Title: 30S ribosomal protein S6 alpha chloroplastic (LOC100382451), Zea mays

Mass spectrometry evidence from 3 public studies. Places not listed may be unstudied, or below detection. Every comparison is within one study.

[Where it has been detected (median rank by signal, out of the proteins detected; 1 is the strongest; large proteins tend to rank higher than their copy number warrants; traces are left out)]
  leaf; no. 570 of 1500 (3 studies, 430 to 860)

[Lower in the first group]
  leaves of popcorn inbred line P2 (high nitrogen use efficiency) at V6 stage; low nitrogen (10% N) vs high nitrogen (100% N): 2.4x (n=3)
  leaves of popcorn maize seedlings of the osmotic-tolerant inbred line 1824-2; PEG osmotic stress vs control in tolerant line: 2.1x (n=3)
  leaves of popcorn maize seedlings of the osmotic-sensitive inbred line 1877-3; PEG osmotic stress vs control in sensitive line: 9.1x (n=3)